Arabidopsis thaliana SVR1, Putative ribosomal large subunit pseudouridine synthase SVR1, chloroplastic

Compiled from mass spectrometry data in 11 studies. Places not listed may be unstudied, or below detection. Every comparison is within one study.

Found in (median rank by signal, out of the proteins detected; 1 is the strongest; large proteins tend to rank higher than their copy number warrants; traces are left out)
whole plant; rank 3200 of 7700 (2 studies, 3000 to 3400)
seedling; rank 3200 of 4900 (5 studies, 2300 to 4100)

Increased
seedlings of Arabidopsis thaliana Col-0; clpc1 mutant vs wild type: 16× (n=3)
seedlings of Arabidopsis thaliana Col-0; gun1-101 clpc1 double mutant (20 days) vs wild type (11 days): 8.4× (n=3)
8-day-old dark-grown seedlings of Arabidopsis thaliana; lon1-1 mutant vs wild type Col-0: 1.6× (n=3)
whole Arabidopsis thaliana plants; var1-1 mutant vs wild type, under cold stress at 12 °C: 4.6× (n=3)
shoots of 14-day-old Arabidopsis thaliana seedlings grown on MS Gelzan plates; proUBQ10::sfGFP-MfnG (OMY-producing) vs wild type: 1.8× (n=3)

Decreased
12-day-old Arabidopsis thaliana seedlings; snap33-1 mutant vs wild type: 2.5× (n=3)
Arabidopsis thaliana Col-0 plants; carbon starvation vs control with carbon: quantified only in control (n=4)
Arabidopsis thaliana Col-0 plants; nitrogen starvation vs control with nitrogen: 5× (n=4)
Arabidopsis thaliana plants; nitrogen starvation vs control with nitrogen, in atg5 knockout: 9× (n=4)
Arabidopsis thaliana plants; nitrogen starvation vs control with nitrogen, in atg7 knockout: 6.3× (n=4)
Arabidopsis thaliana plants; nitrogen starvation vs control with nitrogen, in atg8 nine-gene mutant: quantified only in atg8 control (n=4)